== Yersinia pestis tldD – Putative modulator of DNA gyrase ==

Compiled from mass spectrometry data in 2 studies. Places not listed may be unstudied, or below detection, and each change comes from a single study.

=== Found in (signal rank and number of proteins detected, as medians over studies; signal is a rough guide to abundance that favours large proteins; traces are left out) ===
• flea proventriculus (Yersinia pestis with Xenopsylla cheopis)	no. 730 of 1300 (1 study)
• cultured cells	no. 1100 of 1600 (1 study)

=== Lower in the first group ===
• Yersinia pestis KIM10+ grown in LB broth at 37 °C to mid-exponential phase | hdfR deletion vs wild type, grown at 37 °C | 1.5× (n=5)